## Schizosaccharomyces pombe pam18 Mitochondrial import inner membrane translocase subunit tim14

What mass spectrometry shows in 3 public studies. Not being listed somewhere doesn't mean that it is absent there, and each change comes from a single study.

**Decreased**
- thiamine (6 h, slp1 repression) vs 0 h [fission yeast p41-nmt1:slp1 cells grown in EMM]: 1.8-fold (n=4)
- phosphate-free medium for 8 h vs before starvation [Schizosaccharomyces pombe whole-cell lysates]: 1.4-fold
- phosphate-free medium for 12 h vs before starvation [Schizosaccharomyces pombe whole-cell lysates]: 1.6-fold
- phosphate-free medium for 24 h vs before starvation [Schizosaccharomyces pombe whole-cell lysates]: 1.6-fold
- phosphate starvation for 12 h vs phosphate-replete medium [culture medium of Schizosaccharomyces pombe cells grown in defined synthetic medium for 12 h]: 3.6-fold (n=3)